## Homo sapiens FLRT1 – Leucine-rich repeat transmembrane protein FLRT1

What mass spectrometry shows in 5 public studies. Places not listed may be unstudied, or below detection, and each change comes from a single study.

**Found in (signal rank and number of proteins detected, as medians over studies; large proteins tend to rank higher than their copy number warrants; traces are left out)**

cerebrospinal fluid — no. 850 of 1200 (1 study)
prefrontal cortex — no. 5000 of 8500 (1 study)

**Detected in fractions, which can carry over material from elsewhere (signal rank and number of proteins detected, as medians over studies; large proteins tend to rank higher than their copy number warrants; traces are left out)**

ARPE-19 cells, extracellular vesicles — no. 470 of 1700 (1 study)

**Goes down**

subarachnoid hemorrhage vs control — cerebrospinal fluid from human patients — 1.5x (n=4)

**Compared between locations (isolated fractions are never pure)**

RS4;11 B-ALL cells vs EBV B lymphoblastoid cells — Homo sapiens cell surface — quantified only in RS4;11 (n=3)